**Ala-Gln**

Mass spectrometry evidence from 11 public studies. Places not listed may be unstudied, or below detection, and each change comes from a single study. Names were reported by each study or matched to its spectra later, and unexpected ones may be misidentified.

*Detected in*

* liver (Mus musculus)	2 studies
* vaginal fluid (Homo sapiens)	1 study
* jejunum lumen (Homo sapiens)	1 study
* intestinal lumen (Homo sapiens)	1 study
* stool (Homo sapiens)	1 study
* feces (Homo sapiens)	1 study
* urine (Homo sapiens)	1 study
* small intestinal content (Mus musculus)	1 study
* blood plasma (Mus musculus)	1 study
* cecal contents (Mus musculus)	1 study
* cecal contents (Mus musculus with Eggerthella lenta)	1 study
* large intestine contents (Mus musculus)	1 study
* large intestine contents (Mus musculus with Eggerthella lenta)	1 study
* small intestine contents (Mus musculus)	1 study
* small intestine contents (Mus musculus with Eggerthella lenta)	1 study

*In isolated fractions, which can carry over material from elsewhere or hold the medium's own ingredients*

* cultured cells, culture medium (Eggerthella lenta)	1 study

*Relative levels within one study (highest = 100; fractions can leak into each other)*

* Mus musculus: olfactory bulb 100, medulla 17, basal ganglia 12, cerebellum 12, down to hypothalamus 9

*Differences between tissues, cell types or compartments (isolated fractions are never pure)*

* brain regions of 92-week-old wild-type C57BL/6N mice; olfactory bulb vs cerebral cortex: 10x higher (n=15)